## At1g56423, Uncharacterized protein in Arabidopsis thaliana

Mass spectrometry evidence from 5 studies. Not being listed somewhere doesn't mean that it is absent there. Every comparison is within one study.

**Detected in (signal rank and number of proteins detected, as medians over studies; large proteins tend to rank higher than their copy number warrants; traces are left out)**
• whole plant — rank 4700 of 10000 (1 study)
• seedling — rank 3900 of 6300 (2 studies, 3100 to 4600)
• root — rank 4200 of 7100 (2 studies, 3500 to 4900)